**Ep300 (Histone acetyltransferase p300), Mus musculus**

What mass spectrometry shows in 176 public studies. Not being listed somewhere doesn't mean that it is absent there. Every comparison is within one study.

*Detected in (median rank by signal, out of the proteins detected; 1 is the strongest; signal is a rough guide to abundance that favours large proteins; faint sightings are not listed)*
ML-1 cells  rank 910 of 7000 (1 study)
E0771 cells  rank 940 of 6000 (1 study)
kidney glomerulus  rank 1500 of 8800 (1 study)
Th17 cells  rank 1300 of 6000 (1 study)
Th2 cells  rank 1400 of 7200 (2 studies, 1400 to 1500)
MutuDC cells  rank 1600 of 6400 (1 study)
blood progenitor cells  rank 1800 of 8300 (1 study)
B cells  rank 1600 of 6800 (2 studies, 400 to 2800)
activated splenocytes  rank 1600 of 5000 (1 study)
bone marrow inflammatory monocytes  rank 1900 of 6700 (1 study)
IMG microglial cells  rank 2100 of 7700 (2 studies, 1600 to 2500)
AML cells  rank 2000 of 5600 (1 study)
pluripotent stem cells  rank 2200 of 7000 (1 study)
bone marrow monocytes  rank 1700 of 4100 (1 study)
immortalized macrophages  rank 1900 of 4900 (1 study)
embryo  rank 2100 of 5700 (1 study)
gastruloids  rank 2000 of 5000 (1 study)
spinal cord stem cell cultures  rank 2000 of 4900 (1 study)
activated CD4+ T cells  rank 2000 of 4600 (2 studies, 2000 to 2100)
mast cells  rank 2500 of 6600 (1 study)
naive CD4+ T cells  rank 2100 of 4500 (1 study)
head  rank 2400 of 5800 (1 study)
testis  rank 3000 of 8600 (3 studies, 2000 to 6200)
microglia  rank 2700 of 7000 (5 studies, 1900 to 4100)
colon epithelial cells  rank 2800 of 7300 (2 studies, 2500 to 3000)
KPK cells  rank 2000 of 3700 (1 study)
CGR8 cells  rank 2600 of 6000 (1 study)
induced regulatory T cells  rank 2100 of 3800 (1 study)
cortical neurons (Mus musculus with West Nile virus)  rank 2400 of 4800 (1 study)
blood basophils  rank 2100 of 3700 (1 study)
CD8+ T cells  rank 2900 of 6800 (8 studies, middle half 2600 to 4100)
cytotoxic T cells  rank 2900 of 6700 (4 studies, 1800 to 4100)
preosteoclasts  rank 2600 of 5600 (1 study)
embryo head  rank 3100 of 7400 (1 study)
T cells  rank 3000 of 6800 (2 studies, 1800 to 4300)
CD4+ T cells  rank 3100 of 7100 (7 studies, 1800 to 3700)
NIH-3T3 cells  rank 3100 of 6800 (3 studies, 2500 to 3300)
kidney medullary cells  rank 2500 of 4200 (1 study)
ovary  rank 2900 of 5900 (1 study)
embryonic stem cells  rank 2800 of 5500 (16 studies, middle half 2400 to 3200)
B16-F10 cells  rank 3300 of 7400 (1 study)
KP-1 cells  rank 2300 of 3600 (1 study)
inhibitory forebrain neurons  rank 2400 of 3800 (1 study)
T-cell blasts  rank 2500 of 4100 (1 study)
spinal cord macrophages  rank 3600 of 8400 (1 study)
activated B cells  rank 3400 of 7800 (2 studies, 3200 to 3600)
spleen  rank 3200 of 6600 (5 studies, 1100 to 4100)
spleen B cells  rank 3000 of 5900 (2 studies, 2900 to 3100)
mIMCD-3 cells  rank 2800 of 5100 (2 studies, 2100 to 3400)
LLC cells  rank 2900 of 5500 (1 study)
lineage-negative bone marrow cells  rank 2500 of 4000 (1 study)
thymus  rank 3500 of 8000 (1 study)
retina  rank 3200 of 6500 (2 studies, 2400 to 4000)
blood myeloid cells  rank 3100 of 6000 (1 study)
bone marrow  rank 3500 of 7600 (2 studies, 3200 to 3900)
somites  rank 3500 of 7500 (1 study)
posterior presomitic mesoderm  rank 3500 of 7400 (1 study)
bone marrow neutrophils  rank 2600 of 4200 (1 study)
embryonic fibroblasts  rank 3400 of 6800 (11 studies, middle half 2500 to 3500)
kidney tubules  rank 3000 of 5600 (1 study)
J774A.1 cells  rank 3200 of 5900 (1 study)
anterior presomitic mesoderm  rank 3600 of 7500 (1 study)
immortalized bone marrow-derived macrophages  rank 2900 of 4800 (4 studies, 2100 to 4000)
ileum  rank 3300 of 6100 (1 study)
bone marrow-derived macrophages  rank 3400 of 6300 (5 studies, 730 to 4200)
hepatoma cells  rank 4100 of 8600 (1 study)
AML12 cells  rank 2800 of 4100 (1 study)
peritoneal exudate cells  rank 3100 of 4700 (1 study)
distal colon  rank 3500 of 6000 (1 study)
fibroblasts  rank 4100 of 7900 (1 study)
pancreatic epithelial cells  rank 3400 of 5400 (1 study)
lymph node T cells  rank 3900 of 7000 (1 study)
Hepa 1-6 cells  rank 4100 of 7800 (1 study)
natural killer cells  rank 3200 of 4600 (1 study)
proximal colon  rank 3700 of 5900 (1 study)
MIN6 cells  rank 4400 of 8300 (1 study)
kidney  rank 3800 of 6300 (2 studies, 3500 to 4000)
RAW264.7 cells  rank 3600 of 5700 (2 studies, 3400 to 3900)
cortical neurons  rank 3600 of 5500 (3 studies, 2200 to 5200)
small intestine  rank 3500 of 5200 (1 study)
neuroblastoma tumor  rank 4400 of 8200 (2 studies, 3500 to 5300)
Ba/F3 cells  rank 3600 of 5300 (2 studies, 3400 to 3700)
brain  rank 3800 of 6000 (3 studies, 2200 to 6900)
intestinal epithelial cells  rank 4200 of 7300 (1 study)
BMA3.1A7 cells  rank 3700 of 5500 (1 study)
hematopoietic progenitor cells  rank 4000 of 6600 (1 study)
lung adenocarcinoma cells  rank 3800 of 5500 (1 study)
pancreatic cancer cells  rank 4300 of 7100 (1 study)
small cell lung cancer cells  rank 3900 of 5700 (1 study)
liver  rank 4400 of 7200 (2 studies, 3700 to 5000)
lung  rank 4300 of 6600 (3 studies, 1800 to 5700)
spermatogonia  rank 4700 of 7300 (1 study)
glomeruli  rank 5600 of 9700 (1 study)
stomach  rank 5000 of 7700 (1 study)
spermatocytes  rank 4800 of 7000 (1 study)
striatum  rank 6100 of 8800 (1 study)
visceral adipose tissue  rank 6100 of 8700 (1 study)

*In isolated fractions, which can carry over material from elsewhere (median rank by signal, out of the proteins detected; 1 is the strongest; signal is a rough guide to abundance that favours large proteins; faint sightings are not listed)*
hippocampus, synaptic membranes  rank 130 of 2900 (1 study)
prefrontal cortex, synaptic membranes  rank 380 of 3100 (1 study)
embryonic stem cells, nuclear extract  rank 520 of 3800 (1 study)
striatum, synaptic membranes  rank 510 of 3000 (1 study)
embryonic stem cells, chromatin  rank 610 of 3500 (3 studies, 560 to 1100)
bone marrow, membranes  rank 1500 of 8500 (1 study)
embryonic stem cells, nucleus  rank 1500 of 6700 (1 study)
pluripotent stem cells, chromatin  rank 1400 of 5600 (1 study)
early differentiated embryonic stem cells, chromatin  rank 1300 of 4200 (1 study)

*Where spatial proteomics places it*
nuclear pore complex/nuclear  primary neurons

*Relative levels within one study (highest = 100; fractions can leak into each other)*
microglia 100, cultured microglia 10, BV-2 cells 9
fractions of neural stem cells: nucleus 100, whole 56, cytosol 38

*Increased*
B cells purified from lymph nodes of adult C57BL/6 mice; anti-CD40 + IL-4 (40 h) vs naive: 1.5-fold (n=3)
neutrophils differentiated from mouse Hoxb8 cells for 4 days vs mouse Hoxb8 cell-derived progenitors, before differentiation; day 4 neutrophils vs day 0 progenitors, control cells: 1.6-fold (n=3)
cultured mouse keratinocytes co-cultured with dermal fibroblasts; Foxn1 overexpression vs GFP control, both in hypoxia: 1.6-fold
mouse NIH-3T3 fibroblasts; valinomycin vs vehicle: quantified only in Valinomycin (n=3)
oocytes isolated from mouse ovaries; postnatal day 15 vs day 10: 4-fold (n=6)
sorted male germ cells from mouse testis; early pachytene vs zygotene spermatocytes: 1.5-fold (n=3)
testis of 21-month-old male C57BL/6J mice; young plasma sEV injection vs PBS injection: 1.9-fold (n=4)

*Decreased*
brain of C57BL/6J mice; 4 weeks vs 1 week of age: 1.7-fold (n=9)
kidney of C57BL/6J mice; 4 weeks vs 1 week of age: 2.1-fold (n=10)
cultured primary mouse mast cells; IgE and IL-4 vs untreated: 1.7-fold (n=4)
cultured primary mouse mast cells; IL-4 and IL-33 vs untreated: 1.6-fold (n=4)
cultured primary mouse mast cells; IgE, IL-4 and IL-33 vs untreated: 1.9-fold (n=4)
pancreatic islets of female mice; beta-cell Vps41 knockout vs floxed control: 2-fold (n=3)
sorted male germ cells from mouse testis; zygotene vs leptotene spermatocytes: 1.7-fold (n=3)

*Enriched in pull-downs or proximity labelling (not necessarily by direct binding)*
anti-GR ChIP pull-downs from mouse embryonic fibroblasts; anti-GR pull-down vs IgG pull-down, in wild-type cells: quantified only in wild-type GR (n=3)
nuclear extracts of mouse embryonic stem cells incubated with beads; Klf2 pull-down vs control pull-down: 73-fold (n=2, technical repeats)
streptavidin pull-downs of nuclear lysates from mouse embryonic stem cells expressing BASU-tagged constructs; TAF3 reader-BASU pull-down vs nuclear BASU alone: 2.7-fold (n=4)
immunoprecipitates from mouse embryonic stem cells; anti-ARID1A pull-down vs IgG control pull-down: 32-fold (n=2)
anti-ARID1A pull-downs from mouse embryonic stem cells vs anti-rabbit IgG pull-downs from mouse embryonic stem cells; anti-ARID1A pull-down vs rabbit IgG control: 92-fold (n=3)
anti-TET1 ChIP-MS pull-downs from mouse embryonic stem cells grown in serum plus LIF; TET1 pull-down from wild-type cells vs Tet1 knockout cells: quantified only in wild type (n=3)
V5-tag immunoprecipitations of degron-tagged p53 from mouse TC-1 embryonic stem cells; p53 pull-down (doxorubicin-activated p53) vs mock pull-down after p53 degradation: 2-fold (n=3)
control-antibody and anti-ESRRB chromatin immunoprecipitates from crosslinked mouse E14 embryonic stem cells; anti-ESRRB IP vs control antibody IP, asynchronous cells: quantified only in Asyn ESRRB IP (n=3)
streptavidin pull-downs from mouse embryonic stem cells expressing a p300 proximity-labelling fusion; biotin-labelled p300 proximity pull-down vs no-biotin control: 27000-fold (n=6)
streptavidin pull-downs from mouse gastruloids expressing a p300 proximity-labelling fusion; biotin-labelled p300 proximity pull-down vs no-biotin control: 5.4-fold (n=3)
immunoprecipitates from liver nuclear extracts of mice; anti-PER2 immunoprecipitation vs IgG control, wild-type extract: 4.2-fold (n=2)
immunoprecipitates from liver nuclear extracts of mice; anti-PER2 immunoprecipitation from wild-type vs Per1/2 knockout extract: 3.1-fold (n=2)
anti-FLAG immunoprecipitates from testicular germ cells of mice; TESMIN-BioID2-FLAG transgenic Tesmin knockout vs wild type: quantified only in TESMIN-BioID2 (n=3)

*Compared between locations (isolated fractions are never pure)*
Mus musculus synaptic membranes; cerebellum vs hippocampus, males: 7.8-fold lower (n=4)
mouse neural stem cells; nucleus vs whole cell input: 1.8-fold higher (n=4)
mouse neural stem cells; nucleus vs cytosol: 2.4-fold higher (n=4)

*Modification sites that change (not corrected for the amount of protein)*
S1037 phosphorylation (B2RWS6): mouse 3T3-L1 adipocytes differentiated in culture; chronic insulin vs untreated, both insulin-stimulated: 1.5-fold lower (n=4)
S1037 phosphorylation (B2RWS6): mouse Ba/F3 pro-B cells expressing JAK2 V617F; Ybx1 shRNA knockdown vs non-targeting shRNA: 1.9-fold lower (n=4)
S1037 phosphorylation (B2RWS6): mouse Ba/F3 cells expressing FLT3-ITD with the insertion in the juxtamembrane domain; quizartinib (24 h) vs untreated: 1.6-fold higher (n=4)
S12 phosphorylation (B2RWS6): mouse 3T3-L1 adipocytes differentiated in culture; insulin (100 nM, 10 min) vs no insulin, in dexamethasone-treated cells: 4.5-fold higher (n=4)
S12 phosphorylation (B2RWS6): mouse Ba/F3 pro-B cells expressing JAK2; EPO vs untreated, wild-type JAK2: 2.3-fold higher (n=4)
S12 phosphorylation (B2RWS6): mouse Ba/F3 pro-B cells expressing JAK2; ruxolitinib and EPO vs EPO alone, wild-type JAK2: quantified only in WT EPO (n=4)
S12 phosphorylation (B2RWS6): mouse embryonic stem cells (E14TG2a) differentiated towards epiblast-like cells; 5 min of epiblast-like cell induction vs untreated: 5.5-fold higher (n=4)
S12 phosphorylation (B2RWS6): Erk1-knockout, Erk2-null mouse embryonic stem cells expressing analogue-sensitive Erk2 Q103A and inducible cRAF-ErT2; 4OHT induction of cRAF-ErT2 (2 h) vs non-induced, both with DMSO: 2.3-fold higher (n=3)
S12 phosphorylation (B2RWS6): Erk1-knockout, Erk2-null mouse embryonic stem cells expressing analogue-sensitive Erk2 Q103A and inducible cRAF-ErT2; 1-NM-PP1 vs DMSO pretreatment, both with 4OHT induction: 1.8-fold lower (n=3)
S1725 phosphorylation (B2RWS6): ULK1/ULK2 double knockout mouse embryonic fibroblasts; HBSS starvation (1 h) vs fed DMEM, in ULK1-re-expressing cells: 1.6-fold lower (n=5)
S2312 phosphorylation (B2RWS6): mouse Ba/F3 pro-B cells expressing JAK2; ruxolitinib and EPO vs EPO alone, wild-type JAK2: 2.2-fold higher (n=4)
S497 phosphorylation (B2RWS6): mouse 3T3-L1 adipocytes differentiated in culture; dexamethasone vs untreated, both insulin-stimulated: 2.9-fold higher (n=4)
S500 phosphorylation (B2RWS6): Erk1-knockout, Erk2-null mouse embryonic stem cells expressing analogue-sensitive Erk2 Q103A and inducible cRAF-ErT2; 4OHT induction of cRAF-ErT2 (2 h) vs non-induced, both with DMSO: 1.5-fold lower (n=3)
S972 phosphorylation (B2RWS6): hippocampus of adult male C57BL/6N mice; pilocarpine-induced status epilepticus vs mock treatment, both 4 h after, diazepam given to both: 1.4-fold higher (n=4)